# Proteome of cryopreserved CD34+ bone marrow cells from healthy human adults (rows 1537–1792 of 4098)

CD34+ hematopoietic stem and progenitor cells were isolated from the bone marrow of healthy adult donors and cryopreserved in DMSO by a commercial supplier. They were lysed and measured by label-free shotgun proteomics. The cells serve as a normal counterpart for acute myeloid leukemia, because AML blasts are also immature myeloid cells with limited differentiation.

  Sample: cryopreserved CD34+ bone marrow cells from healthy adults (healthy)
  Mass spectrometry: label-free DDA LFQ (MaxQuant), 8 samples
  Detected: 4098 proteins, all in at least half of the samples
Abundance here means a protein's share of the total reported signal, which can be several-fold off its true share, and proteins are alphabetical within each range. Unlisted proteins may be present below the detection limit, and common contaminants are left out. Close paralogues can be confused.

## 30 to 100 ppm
Abl interactor 1 (ABI1) [Q8IZP0]; 3-ketoacyl-CoA thiolase, peroxisomal (ACAA1) [P09110]; Acetyl-CoA acetyltransferase, cytosolic (ACAT2) [Q9BWD1]; Low molecular weight phosphotyrosine protein phosphatase (ACP1) [P24666]; Medium-chain acyl-CoA ligase ACSF2, mitochondrial (ACSF2) [Q96CM8]; Malonate--CoA ligase ACSF3, mitochondrial (ACSF3) [Q4G176]; Fatty acid CoA ligase Acsl3 (ACSL3) [O95573]; Beta-centractin (ACTR1B) [P42025]; Adenosine deaminase 2 (ADA2) [Q9NZK5]; All-trans-retinol dehydrogenase [NAD(+)] ADH7 (ADH7) [P40394]; S-adenosylhomocysteine hydrolase-like protein 1 (AHCYL1) [O43865]; AMP deaminase 2 (AMPD2) [Q01433].
Aminopeptidase N (ANPEP) [P15144]; Apolipoprotein A-I (APOA1) [P02647]; DNA dC->dU-editing enzyme APOBEC-3C (APOBEC3C) [Q9NRW3]; DCC-interacting protein 13-alpha (APPL1) [Q9UKG1]; ADP-ribosylation factor 4 (ARF4) [P18085]; ADP-ribosylation factor 5 (ARF5) [P84085]; ADP-ribosylation factor 6 (ARF6) [P62330]; ADP-ribosylation factor-like protein 6-interacting protein 1 (ARL6IP1) [Q15041]; Histone chaperone ASF1A (ASF1A) [Q9Y294]; Set1/Ash2 histone methyltransferase complex subunit ASH2 (ASH2L) [Q9UBL3]; Probable bifunctional dTTP/UTP pyrophosphatase/methyltransferase protein (ASMTL) [O95671]; Endoplasmic reticulum transmembrane helix translocase (ATP13A1) [Q9HD20].
Plasma membrane calcium-transporting ATPase 4 (ATP2B4) [P23634]; ATP synthase F(1) complex subunit epsilon, mitochondrial (ATP5F1E/ATP5F1EP2) [P56381]; V-type proton ATPase subunit H (ATP6V1H) [Q9UI12]; Brain acid soluble protein 1 (BASP1) [P80723]; Apoptosis regulator BAX (BAX) [Q07812]; 2-oxoisovalerate dehydrogenase subunit alpha, mitochondrial (BCKDHA) [P12694]; D-beta-hydroxybutyrate dehydrogenase, mitochondrial (BDH1) [Q02338]; Ribosome biogenesis protein BOP1 (BOP1) [Q14137]; Bromodomain-containing protein 4 (BRD4) [O60885]; Ribosome biogenesis protein BRX1 homolog (BRIX1) [Q8TDN6]; Transcription factor BTF3 homolog 4 (BTF3L4) [Q96K17]; Ester hydrolase C11orf54 (C11orf54) [Q9H0W9].
Calcium-binding protein 39 (CAB39) [Q9Y376]; Calpastatin (CAST) [P20810]; PAT complex subunit CCDC47 (CCDC47) [Q96A33]; ADP-ribosyl cyclase/cyclic ADP-ribose hydrolase 1 (CD38) [P28907]; Leukocyte surface antigen CD47 (CD47) [Q08722]; CDKN2A-interacting protein (CDKN2AIP) [Q9NXV6]; CCAAT/enhancer-binding protein zeta (CEBPZ) [Q03701]; Centromere protein K (CENPK) [Q9BS16]; Coiled-coil-helix-coiled-coil-helix domain-containing protein 2 (CHCHD2) [Q9Y6H1]; Cysteine and histidine-rich domain-containing protein 1 (CHORDC1) [Q9UHD1]; Clathrin interactor 1 (CLINT1) [Q14677]; N-acylneuraminate cytidylyltransferase (CMAS) [Q8NFW8].
COMM domain-containing protein 9 (COMMD9) [Q9P000]; Probable serine carboxypeptidase CPVL (CPVL) [Q9H3G5]; Protein CREG1 (CREG1) [O75629]; Cleavage stimulation factor subunit 1 (CSTF1) [Q05048]; Cleavage stimulation factor subunit 2 tau variant (CSTF2T) [Q9H0L4]; Lysosomal protective protein (CTSA) [P10619]; Cathepsin Z (CTSZ) [Q9UBR2]; Small ribosomal subunit protein mS29 (DAP3) [P51398]; Drebrin (DBN1) [Q16643]; L-xylulose reductase (DCXR) [Q7Z4W1]; DDRGK domain-containing protein 1 (DDRGK1) [Q96HY6]; Probable ATP-dependent RNA helicase DDX20 (DDX20) [Q9UHI6].
ATP-dependent RNA helicase DDX50 (DDX50) [Q9BQ39]; D-glutamate cyclase, mitochondrial (DGLUCY) [Q7Z3D6]; DnaJ homolog subfamily B member 1 (DNAJB1) [P25685]; DnaJ homolog subfamily B member 11 (DNAJB11) [Q9UBS4]; Cytoplasmic dynein 1 light intermediate chain 1 (DYNC1LI1) [Q9Y6G9]; Selenocysteine-specific elongation factor (EEFSEC) [P57772]; Eukaryotic translation initiation factor 2A (EIF2A) [Q9BY44]; Eukaryotic translation initiation factor 4E (EIF4E) [P06730]; ER membrane protein complex subunit 1 (EMC1) [Q8N766]; Histone acetyltransferase p300 (EP300) [Q09472]; Transcriptional regulator ERG (ERG) [P11308]; Electron transfer flavoprotein-ubiquinone oxidoreductase, mitochondrial (ETFDH) [Q16134].
Exosome complex component 10 (EXOSC10) [Q01780]; Exosome complex component RRP4 (EXOSC2) [Q13868]; Exosome complex component RRP42 (EXOSC7) [Q15024]; Protein FAM162A (FAM162A) [Q96A26]; Ubiquitin-like FUBI-ribosomal protein eS30 fusion protein (FAU) [P62861]; Farnesyl pyrophosphate synthase (FDPS) [P14324]; Mitochondrial fission 1 protein (FIS1) [Q9Y3D6]; Peptidyl-prolyl cis-trans isomerase FKBP11 (FKBP11) [Q9NYL4]; Peptidyl-prolyl cis-trans isomerase FKBP8 (FKBP8) [Q14318]; Formin-like protein 1 (FMNL1) [O95466]; Far upstream element-binding protein 3 (FUBP3) [Q96I24]; Ras GTPase-activating protein-binding protein 2 (G3BP2) [Q9UN86].
Galactokinase (GALK1) [P51570]; Gamma-glutamylcyclotransferase (GGCT) [O75223]; Beta-galactosidase (GLB1) [P16278]; Glutaredoxin-1 (GLRX) [P35754]; Guanine nucleotide-binding protein G(i) subunit alpha-3 (GNAI3) [P08754]; Guanine nucleotide-binding protein G(s) subunit alpha isoforms short (GNAS) [P63092]; Guanine nucleotide-binding protein-like 1 (GNL1) [P36915]; Platelet glycoprotein IX (GP9) [P14770]; Glutamate-rich WD repeat-containing protein 1 (GRWD1) [Q9BQ67]; Glutathione S-transferase Mu 2 (GSTM2) [P28161]; General transcription factor IIF subunit 1 (GTF2F1) [P35269]; Histone H1.4 (H1-4) [P10412].
HLA class I histocompatibility antigen, C alpha chain (HLA-C) [P10321]; Hydroxymethylglutaryl-CoA lyase, mitochondrial (HMGCL) [P35914]; DNA-binding protein Ikaros (IKZF1) [Q13422]; Pro-interleukin-16 (IL16) [Q14005]; Integrin-linked kinase-associated serine/threonine phosphatase 2C (ILKAP) [Q9H0C8]; 2-hydroxyacyl-CoA lyase 2 (ILVBL) [A1L0T0]; Integrator complex subunit 3 (INTS3) [Q68E01]; Importin subunit alpha-4 (KPNA3) [O00505]; Importin subunit alpha-7 (KPNA6) [O60684]; Ragulator complex protein LAMTOR2 (LAMTOR2) [Q9Y2Q5]; Ribosomal biogenesis protein LAS1L (LAS1L) [Q9Y4W2]; DNA ligase 3 (LIG3) [P49916].
Lysophosphatidylcholine acyltransferase 2 (LPCAT2) [Q7L5N7]; Lysophospholipid acyltransferase 5 (LPCAT3) [Q6P1A2]; U6 snRNA-associated Sm-like protein LSm5 (LSM5) [Q9Y4Y9]; Lactotransferrin (LTF) [P02788]; Acyl-protein thioesterase 2 (LYPLA2) [O95372]; ADP-ribose glycohydrolase MACROD1 (MACROD1) [Q9BQ69]; Dolichyl-diphosphooligosaccharide--protein glycosyltransferase subunit MAGT1 (MAGT1) [Q9H0U3]; MAP kinase-activated protein kinase 2 (MAPKAPK2) [P49137]; Mitochondrial antiviral-signaling protein (MAVS) [Q7Z434]; Calcium uniporter protein, mitochondrial (MCU) [Q8NE86]; Midasin (MDN1) [Q9NU22]; Methionine aminopeptidase 1 (METAP1) [P53582].
Mannose-P-dolichol utilization defect 1 protein (MPDU1) [O75352]; 55 kDa erythrocyte membrane protein (MPP1) [Q00013]; Small ribosomal subunit protein mS22 (MRPS22) [P82650]; mRNA turnover protein 4 homolog (MRTO4) [Q9UKD2]; Metastasis-associated protein MTA1 (MTA1) [Q13330]; N-alpha-acetyltransferase 10 (NAA10) [P41227]; BOS complex subunit NCLN (NCLN) [Q969V3]; Nuclear receptor coactivator 5 (NCOA5) [Q9HCD5]; Protein NDRG1 (NDRG1) [Q92597]; NADH dehydrogenase [ubiquinone] 1 alpha subcomplex subunit 12 (NDUFA12) [Q9UI09]; Acyl carrier protein, mitochondrial (NDUFAB1) [O14561]; NADH dehydrogenase [ubiquinone] iron-sulfur protein 5 (NDUFS5) [O43920].
E3 ubiquitin-protein ligase NEDD4 (NEDD4) [P46934]; Negative elongation factor B (NELFB) [Q8WX92]; Protein Niban 1 (NIBAN1) [Q9BZQ8]; Nucleolar complex protein 4 homolog (NOC4L) [Q9BVI4]; Nucleolar protein 6 (NOL6) [Q9H6R4]; Nucleolar protein 8 (NOL8) [Q76FK4]; Nuclear pore complex protein Nup153 (NUP153) [P49790]; Nucleoporin Nup37 (NUP37) [Q8NFH4]; Nuclear pore complex protein Nup50 (NUP50) [Q9UKX7]; Ornithine aminotransferase, mitochondrial (OAT) [P04181]; UDP-N-acetylglucosamine--peptide N-acetylglucosaminyltransferase 110 kDa subunit (OGT) [O15294]; 28 kDa heat- and acid-stable phosphoprotein (PDAP1) [Q13442].
Programmed cell death protein 10 (PDCD10) [Q9BUL8]; Programmed cell death protein 5 (PDCD5) [O14737]; Pescadillo homolog (PES1) [O00541]; Prefoldin subunit 2 (PFDN2) [Q9UHV9]; Prefoldin subunit 5 (PFDN5) [Q99471]; Prefoldin subunit 6 (PFDN6) [O15212]; Serine/threonine-protein phosphatase PGAM5, mitochondrial (PGAM5) [Q96HS1]; PHD finger-like domain-containing protein 5A (PHF5A) [Q7RTV0]; PHD finger protein 6 (PHF6) [Q8IWS0]; GPI-anchor transamidase component PIGS (PIGS) [Q96S52]; Phosphoinositide 3-kinase regulatory subunit 4 (PIK3R4) [Q99570]; Phosphatidylinositol 5-phosphate 4-kinase type-2 alpha (PIP4K2A) [P48426].
PITH domain-containing protein 1 (PITHD1) [Q9GZP4]; Phosphatidylinositol transfer protein beta isoform (PITPNB) [P48739]; 5'-3' exonuclease PLD4 (PLD4) [Q96BZ4]; Pyridoxal phosphate homeostasis protein (PLPBP) [O94903]; Xaa-Arg dipeptidase (PM20D2) [Q8IYS1]; DNA-directed RNA polymerase I subunit RPA1 (POLR1A) [O95602]; DNA-directed RNA polymerase II subunit RPB3 (POLR2C) [P19387]; DNA-directed RNA polymerases I, II, and III subunit RPABC1 (POLR2E) [P19388]; Nuclear inhibitor of protein phosphatase 1 (PPP1R8) [Q12972]; Serine/threonine-protein phosphatase 2A 55 kDa regulatory subunit B alpha isoform (PPP2R2A) [P63151]; Serine/threonine-protein kinase PRP4 homolog (PRP4K) [Q13523]; Ribose-phosphate pyrophosphokinase 2 (PRPS2) [P11908].
Phosphoribosyl pyrophosphate synthase-associated protein 2 (PRPSAP2) [O60256]; Proteasome subunit beta type-6 (PSMB6) [P28072]; Small ribosomal subunit protein mS39 (PTCD3) [Q96EY7]; Pumilio homolog 3 (PUM3) [Q15397]; Pseudouridylate synthase 1 homolog (PUS1) [Q9Y606]; Periodic tryptophan protein 2 homolog (PWP2) [Q15269]; Dihydropteridine reductase (QDPR) [P09417]; Ras-related protein Rab-21 (RAB21) [Q9UL25]; Ras-related protein Rab-27B (RAB27B) [O00194]; Ras-related C3 botulinum toxin substrate 1 (RAC1/RAC3) [P63000]; Ran-binding protein 3 (RANBP3) [Q9H6Z4]; RAS guanyl-releasing protein 2 (RASGRP2) [Q7LDG7].
RNA-binding protein 10 (RBM10) [P98175]; Splicing factor 45 (RBM17) [Q96I25]; Retinol dehydrogenase 11 (RDH11) [Q8TC12]; Replication factor C subunit 2 (RFC2) [P35250]; Replication factor C subunit 3 (RFC3) [P40938]; Replication factor C subunit 4 (RFC4) [P35249]; Replication factor C subunit 5 (RFC5) [P40937]; Ribonuclease H2 subunit C (RNASEH2C) [Q8TDP1]; Ribosome production factor 2 homolog (RPF2) [Q9H7B2]; Large ribosomal subunit protein eL32 (RPL32) [P62910]; U3 small nucleolar RNA-interacting protein 2 (RRP9) [O43818]; Ribosome biogenesis regulatory protein homolog (RRS1) [Q15050].
SAM and SH3 domain-containing protein 3 (SASH3) [O75995]; SR-related and CTD-associated factor 4 (SCAF4) [O95104]; Secretory carrier-associated membrane protein 2 (SCAMP2) [O15127]; Secretory carrier-associated membrane protein 3 (SCAMP3) [O14828]; SEC23-interacting protein (SEC23IP) [Q9Y6Y8]; Translocation protein SEC63 homolog (SEC63) [Q9UGP8]; Serpin B8 (SERPINB8) [P50452]; Serpin H1 (SERPINH1) [P50454]; Sideroflexin-3 (SFXN3) [Q9BWM7]; Electrogenic aspartate/glutamate antiporter SLC25A12, mitochondrial (SLC25A12) [O75746]; Long-chain fatty acid transport protein 2 (SLC27A2) [O14975]; U2 small nuclear ribonucleoprotein B'' (SNRPB2) [P08579].
Sorting nexin-6 (SNX6) [Q9UNH7]; Serine palmitoyltransferase 1 (SPTLC1) [O15269]; Serine palmitoyltransferase 2 (SPTLC2) [O15270]; SRSF protein kinase 1 (SRPK1) [Q96SB4]; Signal transducer and activator of transcription 5B (STAT5B) [P51692]; Stromal interaction molecule 1 (STIM1) [Q13586]; Spermatid perinuclear RNA-binding protein (STRBP) [Q96SI9]; Striatin (STRN) [O43815]; Syntaxin-7 (STX7) [O15400]; Synaptophysin-like protein 1 (SYPL1) [Q16563]; Antigen peptide transporter 2 (TAP2) [Q03519]; Tapasin (TAPBP) [O15533].
Testis-expressed protein 10 (TEX10) [Q9NXF1]; THO complex subunit 6 (THOC6) [Q86W42]; Thimet oligopeptidase (THOP1) [P52888]; THUMP domain-containing protein 1 (THUMPD1) [Q9NXG2]; Cytotoxic granule associated RNA binding protein TIA1 (TIA1) [P31483]; Mitochondrial import inner membrane translocase subunit Tim13 (TIMM13) [Q9Y5L4]; Mitochondrial import inner membrane translocase subunit TIM44 (TIMM44) [O43615]; Mitochondrial import inner membrane translocase subunit TIM50 (TIMM50) [Q3ZCQ8]; Mitochondrial import inner membrane translocase subunit Tim9 (TIMM9) [Q9Y5J7]; Tumor necrosis factor alpha-induced protein 8-like protein 2 (TNFAIP8L2) [Q6P589]; Mitochondrial import receptor subunit TOM6 homolog (TOMM6) [Q96B49]; DNA topoisomerase 2-alpha (TOP2A) [P11388].
Tropomyosin alpha-1 chain (TPM1) [P09493]; Tropomyosin beta chain (TPM2) [P07951]; Transformer-2 protein homolog alpha (TRA2A) [Q13595]; Elongation factor Ts, mitochondrial (TSFM) [P43897]; Translocator protein (TSPO) [P30536]; Thioredoxin domain-containing protein 12 (TXNDC12) [O95881]; Ubiquitin-conjugating enzyme E2 K (UBE2K) [P61086]; Ubiquitin/ISG15-conjugating enzyme E2 L6 (UBE2L6) [O14933]; Ubiquitin-like domain-containing CTD phosphatase 1 (UBLCP1) [Q8WVY7]; UBX domain-containing protein 1 (UBXN1) [Q04323]; Ubiquitin carboxyl-terminal hydrolase isozyme L1 (UCHL1) [P09936]; Ubiquitin carboxyl-terminal hydrolase isozyme L3 (UCHL3) [P15374].
Ubiquitin carboxyl-terminal hydrolase isozyme L5 (UCHL5) [Q9Y5K5]; Cytochrome b-c1 complex subunit 8 (UQCRQ) [O14949]; Ubiquitin carboxyl-terminal hydrolase 15 (USP15) [Q9Y4E8]; Proto-oncogene vav (VAV1) [P15498]; Vitronectin (VTN) [P04004]; von Willebrand factor (VWF) [P04275]; WASH complex subunit 5 (WASHC5) [Q12768]; WW domain-binding protein 11 (WBP11) [Q9Y2W2]; Ribosome biogenesis protein WDR12 (WDR12) [Q9GZL7]; WD repeat-containing protein 18 (WDR18) [Q9BV38]; WD repeat-containing protein 3 (WDR3) [Q9UNX4]; Methylosome protein WDR77 (WDR77) [Q9BQA1].
Pre-mRNA-splicing factor SYF1 (XAB2) [Q9HCS7]; Y-box-binding protein 3 (YBX3) [P16989]; DBIRD complex subunit ZNF326 (ZNF326) [Q5BKZ1]; Zinc finger Ran-binding domain-containing protein 2 (ZRANB2) [O95218].